Rattus norvegicus Zfand5 (AN1-type zinc finger protein 5) [B5DF11]

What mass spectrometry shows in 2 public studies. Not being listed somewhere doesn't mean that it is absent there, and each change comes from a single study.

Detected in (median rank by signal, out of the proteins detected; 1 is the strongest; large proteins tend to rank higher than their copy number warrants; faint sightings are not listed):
* INS-1E cells: rank 5700 of 10000 (1 study)

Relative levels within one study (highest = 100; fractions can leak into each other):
* fractions of INS-1E cells: cytoplasm 100, whole 22, membranes 4

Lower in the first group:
* rat INS-1E insulinoma cells | thapsigargin 200 nM (4 h) vs untreated | 6.6× (n=2)
* rat INS-1E insulinoma cells | thapsigargin 200 nM (16 h) vs untreated | 7.4× (n=2)
* rat INS-1E insulinoma cells | thapsigargin 200 nM (24 h) vs untreated | 6.2× (n=2)

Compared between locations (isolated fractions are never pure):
* Rattus norvegicus INS-1E cells | cytoplasm vs total lysate | 3.4× higher (n=3)
* Rattus norvegicus INS-1E cells | membrane fraction vs total lysate | 5.7× lower (n=3)